ZMO0873 (Hopanoid-associated phosphorylase), Zymomonas mobilis

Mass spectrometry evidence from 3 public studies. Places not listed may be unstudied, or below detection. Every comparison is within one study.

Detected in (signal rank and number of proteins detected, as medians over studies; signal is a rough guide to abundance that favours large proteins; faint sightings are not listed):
* cultured cells  rank 1100 of 1700 (1 study)

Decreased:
* cellobiose-adapted growth vs glucose growth [cell pellets of Zymomonas mobilis ZM4 expressing Caulobacter crescentus glycosyl hydrolase GH3]: 1.9× (n=3)
* aerobic vs anaerobic growth, rich medium, stationary phase [Zymomonas mobilis ZM4 cells grown in rich medium with glucose]: 1.8× (n=3)